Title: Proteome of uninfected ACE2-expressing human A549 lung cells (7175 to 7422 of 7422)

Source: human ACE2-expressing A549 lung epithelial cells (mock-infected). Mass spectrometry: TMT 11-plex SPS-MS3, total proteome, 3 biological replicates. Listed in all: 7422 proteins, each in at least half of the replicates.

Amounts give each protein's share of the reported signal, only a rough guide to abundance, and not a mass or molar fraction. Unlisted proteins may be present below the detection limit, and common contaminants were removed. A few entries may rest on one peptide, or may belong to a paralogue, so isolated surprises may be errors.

PTPN22 (Tyrosine-protein phosphatase non-receptor type 22): 1.8 ppm; NPNT (Nephronectin): 1.8 ppm; CIBAR1 (CBY1-interacting BAR domain-containing protein 1): 1.8 ppm; SLC35A5 (UDP-sugar transporter protein SLC35A5): 1.8 ppm; DMAC2L (ATP synthase subunit s, mitochondrial): 1.8 ppm; DEFA3 (Neutrophil defensin 3): 1.8 ppm; RSAD1 (Radical S-adenosyl methionine domain-containing protein 1, mitochondrial): 1.8 ppm; PICK1 (PRKCA-binding protein): 1.7 ppm; MEST (Mesoderm-specific transcript homolog protein): 1.7 ppm; ATG2A (Autophagy-related protein 2 homolog A): 1.7 ppm; KPTN (KICSTOR complex protein kaptin): 1.7 ppm; MTFMT (Methionyl-tRNA formyltransferase, mitochondrial): 1.7 ppm; METTL9 (Protein-L-histidine N-pros-methyltransferase): 1.7 ppm; FSAF1 (40S small subunit processome assembly factor 1): 1.7 ppm; XIRP2 (Xin actin-binding repeat-containing protein 2): 1.7 ppm; SIN3B (Paired amphipathic helix protein Sin3b): 1.7 ppm; OIP5 (Protein Mis18-beta): 1.7 ppm; TUBB2B (Tubulin beta-2B chain): 1.7 ppm, seen in 2 of 3; CCNE1 (G1/S-specific cyclin-E1): 1.7 ppm.
FZD8 (Frizzled-8): 1.7 ppm; CCDC88B (Coiled-coil domain-containing protein 88B): 1.7 ppm; PNMA3 (Paraneoplastic antigen Ma3): 1.7 ppm; CCDC174 (Coiled-coil domain-containing protein 174): 1.7 ppm; MAPKAP1 (Target of rapamycin complex 2 subunit MAPKAP1): 1.7 ppm; ZNF703 (Zinc finger protein 703): 1.7 ppm; TIMM17A (Mitochondrial import inner membrane translocase subunit Tim17-A): 1.7 ppm; GOLT1B (Vesicle transport protein GOT1B): 1.7 ppm; EVI5 (Ecotropic viral integration site 5 protein homolog): 1.7 ppm; PLSCR4 (Phospholipid scramblase 4): 1.7 ppm; RTN4RL2 (Reticulon-4 receptor-like 2): 1.7 ppm; FAM193A (Protein FAM193A): 1.7 ppm; DOCK4 (Dedicator of cytokinesis protein 4): 1.7 ppm; CINP (Cyclin-dependent kinase 2-interacting protein): 1.6 ppm; HMGCS2 (Hydroxymethylglutaryl-CoA synthase, mitochondrial): 1.6 ppm; SZT2 (KICSTOR complex protein SZT2): 1.6 ppm; SLC11A2 (Natural resistance-associated macrophage protein 2): 1.6 ppm; NSD1 (Histone-lysine N-methyltransferase, H3 lysine-36 specific): 1.6 ppm; TMLHE (Trimethyllysine dioxygenase, mitochondrial): 1.6 ppm.
PROM1 (Prominin-1): 1.6 ppm; SGCE (Epsilon-sarcoglycan): 1.6 ppm; DNAL1 (Dynein axonemal light chain 1): 1.6 ppm; FBXL4 (F-box/LRR-repeat protein 4): 1.6 ppm; SNPH (Syntaphilin): 1.6 ppm; PRAME (Melanoma antigen preferentially expressed in tumors): 1.6 ppm; HOXC8 (Homeobox protein Hox-C8): 1.6 ppm; FBXW5 (F-box/WD repeat-containing protein 5): 1.6 ppm; TENM4 (Teneurin-4): 1.6 ppm; KCNH3 (Voltage-gated inwardly rectifying potassium channel KCNH3): 1.6 ppm; ARID5B (AT-rich interactive domain-containing protein 5B): 1.6 ppm; MOCS1 (Molybdenum cofactor biosynthesis protein 1): 1.6 ppm; NOCT (Nocturnin): 1.6 ppm; CRCP (DNA-directed RNA polymerase III subunit RPC9): 1.5 ppm; SLC30A9 (Proton-coupled zinc antiporter SLC30A9, mitochondrial): 1.5 ppm; ATR (Serine/threonine-protein kinase ATR): 1.5 ppm; ZNF768 (Zinc finger protein 768): 1.5 ppm; TNFSF9 (Tumor necrosis factor ligand superfamily member 9): 1.5 ppm; ZNF414 (Zinc finger protein 414): 1.5 ppm.
PLEKHA3 (Pleckstrin homology domain-containing family A member 3): 1.5 ppm; ATG14 (Beclin 1-associated autophagy-related key regulator): 1.5 ppm; LAMTOR2 (Ragulator complex protein LAMTOR2): 1.5 ppm; CTH (Cystathionine gamma-lyase): 1.5 ppm; BLM (RecQ-like DNA helicase BLM): 1.5 ppm; DNAH1 (Dynein axonemal heavy chain 1): 1.5 ppm; MIB2 (E3 ubiquitin-protein ligase MIB2): 1.5 ppm; SLC25A40 (Mitochondrial glutathione transporter SLC25A40): 1.5 ppm; ZHX3 (Zinc fingers and homeoboxes protein 3): 1.5 ppm; BRPF1 (Peregrin): 1.5 ppm; SPATA13 (Spermatogenesis-associated protein 13): 1.5 ppm; EMP3 (Epithelial membrane protein 3): 1.5 ppm; RIMKLB (Beta-citrylglutamate synthase B): 1.5 ppm; TTC39B (Tetratricopeptide repeat protein 39B): 1.5 ppm; MFSD3 (Major facilitator superfamily domain-containing protein 3): 1.5 ppm; CRABP1 (Cellular retinoic acid-binding protein 1): 1.5 ppm; DENND5B (DENN domain-containing protein 5B): 1.5 ppm; SNRNP48 (U11/U12 small nuclear ribonucleoprotein 48 kDa protein): 1.5 ppm; DALRD3 (DALR anticodon-binding domain-containing protein 3): 1.5 ppm.
KLF13 (Krueppel-like factor 13): 1.4 ppm; FBXW11 (F-box/WD repeat-containing protein 11): 1.4 ppm; MARCHF6 (E3 ubiquitin-protein ligase MARCHF6): 1.4 ppm; NAAA (N-acylethanolamine-hydrolyzing acid amidase): 1.4 ppm; ZCCHC7 (Zinc finger CCHC domain-containing protein 7): 1.4 ppm; STARD13 (StAR-related lipid transfer protein 13): 1.4 ppm; RBP2 (Retinol-binding protein 2): 1.4 ppm; LAMB2 (Laminin subunit beta-2): 1.4 ppm; AHDC1 (Transcription factor Gibbin): 1.4 ppm; ZYG11B (Protein zyg-11 homolog B): 1.4 ppm; DCLRE1C (Protein artemis): 1.4 ppm; KLHL29 (Kelch-like protein 29): 1.4 ppm; HSP90AA4P (Putative heat shock protein HSP 90-alpha A4): 1.4 ppm; RMND1 (Required for meiotic nuclear division protein 1 homolog): 1.4 ppm; HIVEP3 (Transcription factor HIVEP3): 1.4 ppm; SORBS1 (Sorbin and SH3 domain-containing protein 1): 1.4 ppm; RFX7 (DNA-binding protein RFX7): 1.4 ppm; MIER3 (Mesoderm induction early response protein 3): 1.4 ppm; RHBDF1 (Inactive rhomboid protein 1): 1.4 ppm.
DDHD2 (Triacylglycerol hydrolase DDHD2): 1.4 ppm; KLHL26 (Kelch-like protein 26): 1.4 ppm; GAB2 (GRB2-associated-binding protein 2): 1.4 ppm; NCAPH2 (Condensin-2 complex subunit H2): 1.4 ppm; LDB1 (LIM domain-binding protein 1): 1.3 ppm; VILL (Villin-like protein): 1.3 ppm; TINF2 (TERF1-interacting nuclear factor 2): 1.3 ppm; POT1 (Protection of telomeres protein 1): 1.3 ppm; PAPOLG (Poly(A) polymerase gamma): 1.3 ppm; SNX13 (Sorting nexin-13): 1.3 ppm; ROMO1 (Reactive oxygen species modulator 1): 1.3 ppm; B3GLCT (Beta-1,3-glucosyltransferase): 1.3 ppm; MIS18A (Protein Mis18-alpha): 1.3 ppm; SDHAF1 (Succinate dehydrogenase assembly factor 1, mitochondrial): 1.3 ppm; BSDC1 (BSD domain-containing protein 1): 1.3 ppm; SLC19A3 (Thiamine transporter 2): 1.3 ppm; PRKCZ (Protein kinase C zeta type): 1.3 ppm; ELL (RNA polymerase II elongation factor ELL): 1.3 ppm; AGAP1 (Arf-GAP with GTPase, ANK repeat and PH domain-containing protein 1): 1.3 ppm.
CBLB (E3 ubiquitin-protein ligase CBL-B): 1.3 ppm; FANCA (Fanconi anemia group A protein): 1.3 ppm; FOXO1 (Forkhead box protein O1): 1.3 ppm; CYTH2 (Cytohesin-2): 1.3 ppm; POLR3K (DNA-directed RNA polymerase III subunit RPC10): 1.3 ppm; BCAS1 (Breast carcinoma-amplified sequence 1): 1.3 ppm; TMEM177 (Transmembrane protein 177): 1.3 ppm; CRTC1 (CREB-regulated transcription coactivator 1): 1.3 ppm; CRP (C-reactive protein): 1.3 ppm; PTPN13 (Tyrosine-protein phosphatase non-receptor type 13): 1.3 ppm; SELENON (Selenoprotein N): 1.3 ppm; WDR25 (WD repeat-containing protein 25): 1.3 ppm; FAM219B (Protein FAM219B): 1.3 ppm; USP12 (Ubiquitin carboxyl-terminal hydrolase 12): 1.3 ppm; SLC25A25 (Mitochondrial adenyl nucleotide antiporter SLC25A25): 1.3 ppm; CEP135 (Centrosomal protein of 135 kDa): 1.3 ppm; NUAK2 (NUAK family SNF1-like kinase 2): 1.2 ppm; MBIP (MAP3K12-binding inhibitory protein 1): 1.2 ppm; KANSL2 (KAT8 regulatory NSL complex subunit 2): 1.2 ppm.
GPAT2 (Glycerol-3-phosphate acyltransferase 2, mitochondrial): 1.2 ppm; TAF5L (TAF5-like RNA polymerase II p300/CBP-associated factor-associated factor 65 kDa subunit 5L): 1.2 ppm; ARVCF (Splicing regulator ARVCF): 1.2 ppm; PRR15L (Proline-rich protein 15-like protein): 1.2 ppm; TADA2B (Transcriptional adapter 2-beta): 1.2 ppm; ARID3A (AT-rich interactive domain-containing protein 3A): 1.2 ppm; LTO1 (Protein LTO1 homolog): 1.2 ppm; FTL (Ferritin light chain): 1.2 ppm; RGPD2 (RANBP2-like and GRIP domain-containing protein 2): 1.2 ppm; MMP1 (Interstitial collagenase): 1.2 ppm; ZBTB9 (Zinc finger and BTB domain-containing protein 9): 1.2 ppm; IQSEC3 (IQ motif and SEC7 domain-containing protein 3): 1.2 ppm; GALNT11 (Polypeptide N-acetylgalactosaminyltransferase 11): 1.2 ppm; BUB1 (Mitotic checkpoint serine/threonine-protein kinase BUB1): 1.2 ppm; SKP2 (S-phase kinase-associated protein 2): 1.2 ppm; CHST11 (Carbohydrate sulfotransferase 11): 1.2 ppm; ALDH8A1 (2-aminomuconic semialdehyde dehydrogenase): 1.2 ppm; SIKE1 (Suppressor of IKBKE 1): 1.2 ppm; CFAP44 (Cilia- and flagella-associated protein 44): 1.2 ppm.
TSEN15 (tRNA-splicing endonuclease subunit Sen15): 1.2 ppm; GDAP2 (Ganglioside-induced differentiation-associated protein 2): 1.2 ppm; TM2D3 (TM2 domain-containing protein 3): 1.2 ppm; DNAJC14 (DnaJ homolog subfamily C member 14): 1.2 ppm; IGFBP3 (Insulin-like growth factor-binding protein 3): 1.2 ppm; UGT1A6 (UDP-glucuronosyltransferase 1A6): 1.2 ppm; PYGO1 (Pygopus homolog 1): 1.2 ppm; PIGU (GPI-anchor transamidase component PIGU): 1.2 ppm; ZBTB7A (Zinc finger and BTB domain-containing protein 7A): 1.2 ppm; RFX5 (DNA-binding protein RFX5): 1.2 ppm; ELF2 (ETS-related transcription factor Elf-2): 1.1 ppm; SNX19 (Sorting nexin-19): 1.1 ppm; S100A14 (Protein S100-A14): 1.1 ppm; MT-ND2 (NADH-ubiquinone oxidoreductase chain 2): 1.1 ppm; XAGE2 (X antigen family member 2): 1.1 ppm; MCRIP2 (MAPK regulated corepressor interacting protein 2): 1.1 ppm; MCM10 (Protein MCM10 homolog): 1.1 ppm; KLHDC10 (Kelch domain-containing protein 10): 1.1 ppm; TBCEL (Tubulin-specific chaperone cofactor E-like protein): 1.1 ppm.
BLTP2 (Bridge-like lipid transfer protein family member 2): 1.1 ppm; PDCD7 (Programmed cell death protein 7): 1.1 ppm; ATG13 (Autophagy-related protein 13): 1.1 ppm; PITX2 (Pituitary homeobox 2): 1.1 ppm; CPEB2 (Cytoplasmic polyadenylation element-binding protein 2): 1.1 ppm; TMEM208 (Transmembrane protein 208): 1.1 ppm; ASB3 (Ankyrin repeat and SOCS box protein 3): 1.1 ppm; CBX2 (Chromobox protein homolog 2): 1.1 ppm; LARP1B (La-related protein 1B): 1.1 ppm; TBC1D10A (TBC1 domain family member 10A): 1.1 ppm; ODF2 (Outer dense fiber protein 2): 1.1 ppm; ZCCHC9 (Zinc finger CCHC domain-containing protein 9): 1.1 ppm; ARHGAP29 (Rho GTPase-activating protein 29): 1.1 ppm; MTAP (S-methyl-5'-thioadenosine phosphorylase): 1.1 ppm; CYB5R2 (NADH-cytochrome b5 reductase 2): 1.1 ppm; GPSM1 (G-protein-signaling modulator 1): 1.1 ppm; ROBO1 (Roundabout homolog 1): 1.1 ppm; HEMK2 (Methyltransferase HEMK2): 1.1 ppm; TMEM87B (Transmembrane protein 87B): 1.1 ppm.
INTS15 (Integrator complex subunit 15): 1 ppm; EFR3B (Protein EFR3 homolog B): 1 ppm; AIRIM (AFG2-interacting ribosome maturation factor): 1 ppm; NR4A1 (Nuclear receptor subfamily 4immunitygroup A member 1): 1 ppm; ALG11 (GDP-Man:Man(3)GlcNAc(2)-PP-Dol alpha-1,2-mannosyltransferase): 1 ppm; FABP1 (Fatty acid-binding protein, liver): 1 ppm; HASPIN (Serine/threonine-protein kinase haspin): 1 ppm; C1orf167 (Uncharacterized protein C1orf167): 1 ppm; HSPBAP1 (HSPB1-associated protein 1): 1 ppm; ING1 (Inhibitor of growth protein 1): 1 ppm; KIAA0930 (Uncharacterized protein KIAA0930): 1 ppm; TRAF3 (TNF receptor-associated factor 3): 1 ppm; PHF1 (PHD finger protein 1): 1 ppm; DBNDD1 (Dysbindin domain-containing protein 1): 1 ppm; NPRL3 (GATOR1 complex protein NPRL3): 0.99 ppm; ZDHHC12 (Palmitoyltransferase ZDHHC12): 0.99 ppm; TRIML2 (Probable E3 ubiquitin-protein ligase TRIML2): 0.99 ppm; DHDDS (Dehydrodolichyl diphosphate synthase complex subunit DHDDS): 0.99 ppm; NEK4 (Serine/threonine-protein kinase Nek4): 0.99 ppm.
NCS1 (Neuronal calcium sensor 1): 0.99 ppm; DCAF10 (DDB1- and CUL4-associated factor 10): 0.97 ppm; MMAA (Methylmalonic aciduria type A protein, mitochondrial): 0.96 ppm; RNFT1 (E3 ubiquitin-protein ligase RNFT1): 0.96 ppm; SPHK2 (Sphingosine kinase 2): 0.94 ppm; BORCS8 (BLOC-1-related complex subunit 8): 0.94 ppm; IFRD1 (Interferon-related developmental regulator 1): 0.93 ppm; SMG5 (Nonsense-mediated mRNA decay factor SMG5): 0.93 ppm; EXT1 (Exostosin-1): 0.93 ppm; SPCS1 (Signal peptidase complex subunit 1): 0.93 ppm; ERN1 (Serine/threonine-protein kinase/endoribonuclease IRE1): 0.92 ppm; TAB3 (TGF-beta-activated kinase 1 and MAP3K7-binding protein 3): 0.92 ppm; HIC2 (Hypermethylated in cancer 2 protein): 0.92 ppm; HK2 (Hexokinase-2): 0.91 ppm; GBP1 (Guanylate-binding protein 1): 0.9 ppm; SLC19A1 (Reduced folate transporter): 0.89 ppm; ZDHHC14 (Palmitoyltransferase ZDHHC14): 0.89 ppm; LAMC2 (Laminin subunit gamma-2): 0.89 ppm; ATP6V0C (V-type proton ATPase 16 kDa proteolipid subunit c): 0.84 ppm.
GPC3 (Glypican-3): 0.84 ppm; LRP2 (Low-density lipoprotein receptor-related protein 2): 0.81 ppm; FBF1 (Fas-binding factor 1): 0.81 ppm; KCTD14 (BTB/POZ domain-containing protein KCTD14): 0.75 ppm; DCUN1D3 (DCN1-like protein 3): 0.73 ppm; ZFP36 (mRNA decay activator protein ZFP36): 0.71 ppm; KLRG2 (Killer cell lectin-like receptor subfamily G member 2): 0.71 ppm; KALRN (Kalirin): 0.7 ppm; MYL9 (Myosin regulatory light polypeptide 9): 0.64 ppm; TRIM31 (E3 ubiquitin-protein ligase TRIM31): 0.62 ppm; A9Z1Z3 (####Fer-1-like protein 4): 0.61 ppm; DNAH12 (Dynein axonemal heavy chain 12): 0.6 ppm; TPK1 (Thiamine pyrophosphokinase 1): 0.53 ppm; CPVL (Probable serine carboxypeptidase CPVL): 0.51 ppm; LIN28B (Protein lin-28 homolog B): 0.48 ppm; DNAH10 (Dynein axonemal heavy chain 10): 0.45 ppm; FABP3 (Fatty acid-binding protein, heart): 0.29 ppm, seen in 2 of 3; GRHL2 (Grainyhead-like protein 2 homolog): 0.28 ppm; DUSP9 (Dual specificity protein phosphatase 9): 0.26 ppm.
TRIM71 (E3 ubiquitin-protein ligase TRIM71): 0.22 ppm.